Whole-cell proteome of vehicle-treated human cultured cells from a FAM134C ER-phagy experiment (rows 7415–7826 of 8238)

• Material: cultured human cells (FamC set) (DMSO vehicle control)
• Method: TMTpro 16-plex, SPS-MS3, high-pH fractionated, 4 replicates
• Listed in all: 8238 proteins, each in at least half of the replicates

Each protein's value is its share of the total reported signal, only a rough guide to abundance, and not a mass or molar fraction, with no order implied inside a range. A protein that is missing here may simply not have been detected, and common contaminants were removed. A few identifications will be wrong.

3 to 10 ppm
gene	description
AASDH	Beta-alanine-activating enzyme
ABCB11	Bile salt export pump
ABCC3	ATP-binding cassette sub-family C member 3
ABHD14A	Protein ABHD14A
ABHD2	Monoacylglycerol lipase ABHD2
ACACB	Acetyl-CoA carboxylase 2
ACADL	Long-chain specific acyl-CoA dehydrogenase, mitochondrial
ACYP2	Acylphosphatase-2
AEBP2	Zinc finger protein AEBP2
ALDH1A2	Retinal dehydrogenase 2
ALDH1L2	Mitochondrial 10-formyltetrahydrofolate dehydrogenase
ALG3	Dol-P-Man:Man(5)GlcNAc(2)-PP-Dol alpha-1,3-mannosyltransferase
ALKBH7	Alpha-ketoglutarate-dependent dioxygenase alkB homolog 7, mitochondrial
ANAPC11	Anaphase-promoting complex subunit 11
ANOS1	Anosmin-1
AP3M2	AP-3 complex subunit mu-2
AP4M1	AP-4 complex subunit mu-1
APH1A	Gamma-secretase subunit APH-1A
ARAP2	Arf-GAP with Rho-GAP domain, ANK repeat and PH domain-containing protein 2
ARHGAP23	Rho GTPase-activating protein 23
ARHGAP32	Rho GTPase-activating protein 32
ARHGEF16	Rho guanine nucleotide exchange factor 16
ARHGEF39	Rho guanine nucleotide exchange factor 39
ASPHD2	Aspartate beta-hydroxylase domain-containing protein 2
ATG2B	Autophagy-related protein 2 homolog B
ATP5F1EP2	ATP synthase subunit epsilon-like protein, mitochondrial
ATP8A1	Phospholipid-transporting ATPase IA
ATRX	Transcriptional regulator ATRX
ATXN1	Ataxin-1
AXIN1	Axin-1
AZI2	5-azacytidine-induced protein 2
B4GALT3	Beta-1,4-galactosyltransferase 3
BCL11A	BCL11 transcription factor A
BCLAF3	BCLAF1 and THRAP3 family member 3
BHLHE40	Class E basic helix-loop-helix protein 40
BLOC1S4	Biogenesis of lysosome-related organelles complex 1 subunit 4
BMP1	Bone morphogenetic protein 1
BMPR2	Bone morphogenetic protein receptor type-2
BORCS6	BLOC-1-related complex subunit 6
BRWD1	Bromodomain and WD repeat-containing protein 1
BRWD3	Bromodomain and WD repeat-containing protein 3
BTBD9	BTB/POZ domain-containing protein 9
C2CD4C	C2 calcium-dependent domain-containing protein 4C
C9orf40	Uncharacterized protein C9orf40
CACFD1	Calcium channel flower homolog
CADM3	Cell adhesion molecule 3
CAMLG	Guided entry of tail-anchored proteins factor CAMLG
CBLB	E3 ubiquitin-protein ligase CBL-B
CBX7	Chromobox protein homolog 7
CCDC77	Coiled-coil domain-containing protein 77
CCDC85B	Coiled-coil domain-containing protein 85B
CCNYL1	Cyclin-Y-like protein 1
CDIPT	CDP-diacylglycerol--inositol 3-phosphatidyltransferase
CDK13	Cyclin-dependent kinase 13
CDK19	Cyclin-dependent kinase 19
CDKN1B	Cyclin-dependent kinase inhibitor 1B
CDKN2C	Cyclin-dependent kinase 4 inhibitor C
CERS4	Ceramide synthase 4
CGRRF1	Cell growth regulator with RING finger domain protein 1
CHKB	Choline/ethanolamine kinase
CHST4	Carbohydrate sulfotransferase 4
CLDN1	Claudin-1
CLN3	Battenin
CMC4	Cx9C motif-containing protein 4
CNTROB	Centrobin
COL2A1	Collagen alpha-1(II) chain
CPM	Carboxypeptidase M
CRADD	Death domain-containing protein CRADD
CTDSPL	CTD small phosphatase-like protein
CYHR1	Cysteine and histidine-rich protein 1
CYRIA	CYFIP-related Rac1 interactor A
DENND3	DENN domain-containing protein 3
DERL2	Derlin-2
DFFB	DNA fragmentation factor subunit beta
DGAT1	Diacylglycerol O-acyltransferase 1
DNAJC25	DnaJ homolog subfamily C member 25
DNAJC30	DnaJ homolog subfamily C member 30, mitochondrial
DPM3	Dolichol-phosphate mannosyltransferase subunit 3
DTNA	Dystrobrevin alpha
DUS4L	tRNA-dihydrouridine(20a/20b) synthase [NAD(P)+]-like
DVL1	Segment polarity protein dishevelled homolog DVL-1
DYNC2LI1	Cytoplasmic dynein 2 light intermediate chain 1
E2F3	Transcription factor E2F3
E2F7	Transcription factor E2F7
EDEM2	ER degradation-enhancing alpha-mannosidase-like protein 2
EEF1AKMT2	EEF1A lysine methyltransferase 2
EFHC1	EF-hand domain-containing protein 1
ELK1	ETS domain-containing protein Elk-1
ELK4	ETS domain-containing protein Elk-4
ELMO1	Engulfment and cell motility protein 1
EMC9	ER membrane protein complex subunit 9
EMP3	Epithelial membrane protein 3
ENDOV	Endonuclease V
ERO1B	ERO1-like protein beta
ETFBKMT	Electron transfer flavoprotein beta subunit lysine methyltransferase
F8A1	40-kDa huntingtin-associated protein
FAAP100	Fanconi anemia core complex-associated protein 100
FAIM	Fas apoptotic inhibitory molecule 1
FAM199X	Protein FAM199X
FBF1	Fas-binding factor 1
FBXL12	F-box/LRR-repeat protein 12
FBXO2	F-box only protein 2
FGFR4	Fibroblast growth factor receptor 4
FKBP14	Peptidyl-prolyl cis-trans isomerase FKBP14
FOXO3	Forkhead box protein O3
FREM2	FRAS1-related extracellular matrix protein 2
FST	Follistatin
FZD7	Frizzled-7
GAGE1	G antigen 1
GATA4	Transcription factor GATA-4
GBA2	Non-lysosomal glucosylceramidase
GDE1	Glycerophosphodiester phosphodiesterase 1
GEN1	Flap endonuclease GEN homolog 1
GFAP	Glial fibrillary acidic protein
GJC1	Gap junction gamma-1 protein
GMFG	Glia maturation factor gamma
GNG10	Guanine nucleotide-binding protein G(I)/G(S)/G(O) subunit gamma-10
GNG2	Guanine nucleotide-binding protein G(I)/G(S)/G(O) subunit gamma-2
GPANK1	G patch domain and ankyrin repeat-containing protein 1
GPX7	Glutathione peroxidase 7
GRAMD4	GRAM domain-containing protein 4
GRIP1	Glutamate receptor-interacting protein 1
GTF2IRD1	General transcription factor II-I repeat domain-containing protein 1
H2BC13	Histone H2B type 1-L
HDAC8	Histone deacetylase 8
HECTD4	Probable E3 ubiquitin-protein ligase HECTD4
HIC2	Hypermethylated in cancer 2 protein
HIKESHI	Protein Hikeshi
HLA-E	HLA class I histocompatibility antigen, alpha chain E
HNRNPCL1	Heterogeneous nuclear ribonucleoprotein C-like 1
HOOK2	Protein Hook homolog 2
HOXC9	Homeobox protein Hox-C9
HOXD8	Homeobox protein Hox-D8
HPS4	BLOC-3 complex member HPS4
HPSE	Heparanase
HSPBAP1	HSPB1-associated protein 1
HTD2	Hydroxyacyl-thioester dehydratase type 2, mitochondrial
ICMT	Protein-S-isoprenylcysteine O-methyltransferase
IER3IP1	Immediate early response 3-interacting protein 1
IFI30	Gamma-interferon-inducible lysosomal thiol reductase
IFITM3	Interferon-induced transmembrane protein 3
IFT88	Intraflagellar transport protein 88 homolog
IL27RA	Interleukin-27 receptor subunit alpha
INSR	Insulin receptor
ITGA1	Integrin alpha-1
ITGB2	Integrin beta-2
JADE2	E3 ubiquitin-protein ligase Jade-2
JPH1	Junctophilin-1
JTB	Protein JTB
KAT14	Cysteine-rich protein 2-binding protein
KCNN4	Intermediate conductance calcium-activated potassium channel protein 4
KCTD18	BTB/POZ domain-containing protein KCTD18
KIZ	Centrosomal protein kizuna
KLF10	Krueppel-like factor 10
KLF3	Krueppel-like factor 3
KLHL12	Kelch-like protein 12
KLHL22	Kelch-like protein 22
KLHL36	Kelch-like protein 36
KLHL42	Kelch-like protein 42
KMT2E	Inactive histone-lysine N-methyltransferase 2E
KMT5A	N-lysine methyltransferase KMT5A
LARGE2	Xylosyl- and glucuronyltransferase LARGE2
LAT	Linker for activation of T-cells family member 1
LATS2	Serine/threonine-protein kinase LATS2
LEPROT	Leptin receptor gene-related protein
LIN7A	Protein lin-7 homolog A
LMO4	LIM domain transcription factor LMO4
LRP8	Low-density lipoprotein receptor-related protein 8
LRRC45	Leucine-rich repeat-containing protein 45
LRRC7	Leucine-rich repeat-containing protein 7
LTBP3	Latent-transforming growth factor beta-binding protein 3
LYRM1	LYR motif-containing protein 1
LZTS3	Leucine zipper putative tumor suppressor 3
MAFK	Transcription factor MafK
MAML1	Mastermind-like protein 1
MBTD1	MBT domain-containing protein 1
MCL1	Induced myeloid leukemia cell differentiation protein Mcl-1
MCRIP2	MAPK regulated corepressor interacting protein 2
MED31	Mediator of RNA polymerase II transcription subunit 31
METTL18	Histidine protein methyltransferase 1 homolog
METTL22	Methyltransferase-like protein 22
METTL4	N(6)-adenine-specific methyltransferase METTL4
MEX3A	RNA-binding protein MEX3A
MFAP3	Microfibril-associated glycoprotein 3
MFSD11	UNC93-like protein MFSD11
MFSD4B	Sodium-dependent glucose transporter 1
MICA	MHC class I polypeptide-related sequence A
MITD1	MIT domain-containing protein 1
MMP15	Matrix metalloproteinase-15
MPND	MPN domain-containing protein
MRAS	Ras-related protein M-Ras
MRNIP	MRN complex-interacting protein
MRTFA	Myocardin-related transcription factor A
MSANTD4	Myb/SANT-like DNA-binding domain-containing protein 4
MSRB3	Methionine-R-sulfoxide reductase B3
MTF1	Metal regulatory transcription factor 1
MUTYH	Adenine DNA glycosylase
MYL9	Myosin regulatory light polypeptide 9
NABP2	SOSS complex subunit B1
NAGLU	Alpha-N-acetylglucosaminidase
NARF	Nuclear prelamin A recognition factor
NAV2	Neuron navigator 2
NBDY	Negative regulator of P-body association
NDEL1	Nuclear distribution protein nudE-like 1
NDFIP1	NEDD4 family-interacting protein 1
NDRG4	Protein NDRG4
NDUFB2	NADH dehydrogenase [ubiquinone] 1 beta subcomplex subunit 2, mitochondrial
NEIL3	Endonuclease 8-like 3
NEK3	Serine/threonine-protein kinase Nek3
NFE2L1	Endoplasmic reticulum membrane sensor NFE2L1
NLGN2	Neuroligin-2
NME4	Nucleoside diphosphate kinase, mitochondrial
NOMO1	BOS complex subunit NOMO1
NPRL2	GATOR1 complex protein NPRL2
NRGN	Neurogranin
NUDT3	Diphosphoinositol polyphosphate phosphohydrolase 1
NUDT4	Diphosphoinositol polyphosphate phosphohydrolase 2
NXT2	NTF2-related export protein 2
OGFOD2	2-oxoglutarate and iron-dependent oxygenase domain-containing protein 2
OPA3	Optic atrophy 3 protein
ORMDL2	ORM1-like protein 2
OSBP2	Oxysterol-binding protein 2
PAGR1	PAXIP1-associated glutamate-rich protein 1
PCBP3	Poly(rC)-binding protein 3
PCDH7	Protocadherin-7
PCGF2	Polycomb group RING finger protein 2
PCLO	Protein piccolo
PDE10A	cAMP and cAMP-inhibited cGMP 3',5'-cyclic phosphodiesterase 10A
PEAR1	Platelet endothelial aggregation receptor 1
PEG3	Paternally-expressed gene 3 protein
PELI2	E3 ubiquitin-protein ligase pellino homolog 2
PEX12	Peroxisome assembly protein 12
PEX26	Peroxisome assembly protein 26
PHF19	PHD finger protein 19
PHF21A	PHD finger protein 21A
PIGN	GPI ethanolamine phosphate transferase 1
PIGW	Glucosaminyl-phosphatidylinositol-acyltransferase PIGW
PIP5K1C	Phosphatidylinositol 4-phosphate 5-kinase type-1 gamma
PJA2	E3 ubiquitin-protein ligase Praja-2
PLCL2	Inactive phospholipase C-like protein 2
PLPP3	Phospholipid phosphatase 3
PLXNA3	Plexin-A3
PLXNA4	Plexin-A4
PMAIP1	Phorbol-12-myristate-13-acetate-induced protein 1
PNMA2	Paraneoplastic antigen Ma2
POLK	DNA polymerase kappa
POLR3GL	DNA-directed RNA polymerase III subunit RPC7-like
POMGNT2	Protein O-linked-mannose beta-1,4-N-acetylglucosaminyltransferase 2
POP5	Ribonuclease P/MRP protein subunit POP5
PORCN	Protein-serine O-palmitoleoyltransferase porcupine
PPP1R14B	Protein phosphatase 1 regulatory subunit 14B
PPP1R35	Protein phosphatase 1 regulatory subunit 35
PPP2R2D	Serine/threonine-protein phosphatase 2A 55 kDa regulatory subunit B delta isoform
PPP2R5B	Serine/threonine-protein phosphatase 2A 56 kDa regulatory subunit beta isoform
PREX1	Phosphatidylinositol 3,4,5-trisphosphate-dependent Rac exchanger 1 protein
PRICKLE3	Prickle planar cell polarity protein 3
PSRC1	Proline/serine-rich coiled-coil protein 1
PTGES	Prostaglandin E synthase
PTOV1	Prostate tumor-overexpressed gene 1 protein
PTPRA	Receptor-type tyrosine-protein phosphatase alpha
PTPRS	Receptor-type tyrosine-protein phosphatase S
PTX3	Pentraxin-related protein PTX3
PUDP	Pseudouridine-5'-phosphatase
PYHIN1	Pyrin and HIN domain-containing protein 1
R3HDM4	R3H domain-containing protein 4
RADX	RPA-related protein RADX
RAP2A	Ras-related protein Rap-2a
RAPGEF2	Rap guanine nucleotide exchange factor 2
RASAL1	RasGAP-activating-like protein 1
RAVER2	Ribonucleoprotein PTB-binding 2
RBM47	RNA-binding protein 47
RBM48	RNA-binding protein 48
RBPMS	RNA-binding protein with multiple splicing
RBPMS2	RNA-binding protein with multiple splicing 2
RCAN1	Calcipressin-1
RCBTB1	RCC1 and BTB domain-containing protein 1
REX1BD	Required for excision 1-B domain-containing protein
RFT1	Man(5)GlcNAc(2)-PP-dolichol translocation protein RFT1
RGS3	Regulator of G-protein signaling 3
RIMS4	Regulating synaptic membrane exocytosis protein 4
RMI2	RecQ-mediated genome instability protein 2
RNF166	E3 ubiquitin-protein ligase RNF166
RNF168	E3 ubiquitin-protein ligase RNF168
RPL36AL	Ribosomal protein eL42-like
RPP21	Ribonuclease P protein subunit p21
RUNDC1	RUN domain-containing protein 1
RUSC2	AP-4 complex accessory subunit RUSC2
SAA1	Serum amyloid A-1 protein
SALL2	Sal-like protein 2
SAMD8	Sphingomyelin synthase-related protein 1
SCAND1	SCAN domain-containing protein 1
SECISBP2	Selenocysteine insertion sequence-binding protein 2
SEMA6B	Semaphorin-6B
SH3GL2	Endophilin-A1
SHFL	Shiftless antiviral inhibitor of ribosomal frameshifting protein
SIVA1	Apoptosis regulatory protein Siva
SLAMF7	SLAM family member 7
SLC11A2	Natural resistance-associated macrophage protein 2
SLC12A5	Solute carrier family 12 member 5
SLC25A26	Mitochondrial S-adenosylmethionine carrier protein
SLC25A33	Solute carrier family 25 member 33
SLC25A44	Solute carrier family 25 member 44
SLC2A12	Solute carrier family 2, facilitated glucose transporter member 12
SLC2A6	Solute carrier family 2, facilitated glucose transporter member 6
SLC30A5	Proton-coupled zinc antiporter SLC30A5
SLC31A1	High affinity copper uptake protein 1
SLC35A3	UDP-N-acetylglucosamine transporter
SLC43A1	Large neutral amino acids transporter small subunit 3
SLC44A2	Choline transporter-like protein 2
SLC66A2	Solute carrier family 66 member 2
SLC6A17	Sodium-dependent neutral amino acid transporter SLC6A17
SMIM7	Small integral membrane protein 7
SMPDL3B	Acid sphingomyelinase-like phosphodiesterase 3b
SNTB1	Beta-1-syntrophin
SPATA2	Spermatogenesis-associated protein 2
SPIDR	DNA repair-scaffolding protein
SPNS1	Protein spinster homolog 1
SPTBN4	Spectrin beta chain, non-erythrocytic 4
SSBP3	Single-stranded DNA-binding protein 3
ST3GAL4	CMP-N-acetylneuraminate-beta-galactosamide-alpha-2,3-sialyltransferase 4
STIM2	Stromal interaction molecule 2
STON1	Stonin-1
STRIP2	Striatin-interacting protein 2
STX1A	Syntaxin-1A
SUCO	SUN domain-containing ossification factor
SYNGR1	Synaptogyrin-1
SYNGR3	Synaptogyrin-3
SYT2	Synaptotagmin-2
TACC2	Transforming acidic coiled-coil-containing protein 2
TAF13	Transcription initiation factor TFIID subunit 13
TAFAZZIN	Tafazzin
TAPT1	Transmembrane anterior posterior transformation protein 1 homolog
TBC1D22B	TBC1 domain family member 22B
TBRG1	Transforming growth factor beta regulator 1
TFPI2	Tissue factor pathway inhibitor 2
TIAM2	Rho guanine nucleotide exchange factor TIAM2
TIGD1	Tigger transposable element-derived protein 1
TIGD2	Tigger transposable element-derived protein 2
TLE5	TLE family member 5
TLNRD1	Talin rod domain-containing protein 1
TMC6	Transmembrane channel-like protein 6
TMCO6	Transmembrane and coiled-coil domain-containing protein 6
TMEM160	Transmembrane protein 160
TMEM181	Transmembrane protein 181
TMEM200A	Transmembrane protein 200A
TMEM41A	Transmembrane protein 41A
TMEM41B	Transmembrane protein 41B
TNFRSF8	Tumor necrosis factor receptor superfamily member 8
TP53	Cellular tumor antigen p53
TRAPPC14	Trafficking protein particle complex subunit 14
TRAPPC6A	Trafficking protein particle complex subunit 6A
TRIM14	Tripartite motif-containing protein 14
TRIM2	Tripartite motif-containing protein 2
TRMT12	tRNA wybutosine-synthesizing protein 2 homolog
TRPV4	Transient receptor potential cation channel subfamily V member 4
TSEN15	tRNA-splicing endonuclease subunit Sen15
TSPAN31	Tetraspanin-31
TSTD1	Thiosulfate:glutathione sulfurtransferase
TTC39C	Tetratricopeptide repeat protein 39C
TTC7B	Tetratricopeptide repeat protein 7B
TTLL4	Tubulin monoglutamylase TTLL4
TTN	Titin
TUB	Tubby protein homolog
TYSND1	Peroxisomal leader peptide-processing protease
UBASH3A	Ubiquitin-associated and SH3 domain-containing protein A
UBE2D1	Ubiquitin-conjugating enzyme E2 D1
UBE2L6	Ubiquitin/ISG15-conjugating enzyme E2 L6
UBE3B	Ubiquitin-protein ligase E3B
UBTD2	Ubiquitin domain-containing protein 2
UCK1	Uridine-cytidine kinase 1
UGCG	Ceramide glucosyltransferase
ULBP3	UL16-binding protein 3
ULK3	Serine/threonine-protein kinase ULK3
USP30	Ubiquitin carboxyl-terminal hydrolase 30
VAMP4	Vesicle-associated membrane protein 4
VGLL4	Transcription cofactor vestigial-like protein 4
VOPP1	WW domain binding protein VOPP1
WIPI1	WD repeat domain phosphoinositide-interacting protein 1
WNT5A	Protein Wnt-5a
WWOX	WW domain-containing oxidoreductase
YY1AP1	YY1-associated protein 1
ZBTB24	Zinc finger and BTB domain-containing protein 24
ZBTB25	Zinc finger and BTB domain-containing protein 25
ZBTB39	Zinc finger and BTB domain-containing protein 39
ZBTB4	Zinc finger and BTB domain-containing protein 4
ZBTB48	Zinc finger and BTB domain-containing protein 48
ZC3H12C	Probable ribonuclease ZC3H12C
ZCCHC10	Zinc finger CCHC domain-containing protein 10
ZMAT3	Zinc finger matrin-type protein 3
ZMAT5	Zinc finger matrin-type protein 5
ZNF16	Zinc finger protein 16
ZNF174	Zinc finger protein 174
ZNF184	Zinc finger protein 184
ZNF263	Zinc finger protein 263
ZNF324	Zinc finger protein 324A
ZNF331	Zinc finger protein 331
ZNF337	Zinc finger protein 337
ZNF362	Zinc finger protein 362
ZNF420	Zinc finger protein 420
ZNF526	Zinc finger protein 526
ZNF548	Zinc finger protein 548
ZNF580	Zinc finger protein 580
ZNF623	Zinc finger protein 623
ZNF672	Zinc finger protein 672
ZNF829	Zinc finger protein 829
ZNG1B	Zinc-regulated GTPase metalloprotein activator 1B
ZNHIT1	Zinc finger HIT domain-containing protein 1
ZNRF2	E3 ubiquitin-protein ligase ZNRF2
ZSCAN18	Zinc finger and SCAN domain-containing protein 18
ZSCAN26	Zinc finger and SCAN domain-containing protein 26
ZSCAN5A	Zinc finger and SCAN domain-containing protein 5A
ZXDA	Zinc finger X-linked protein ZXDA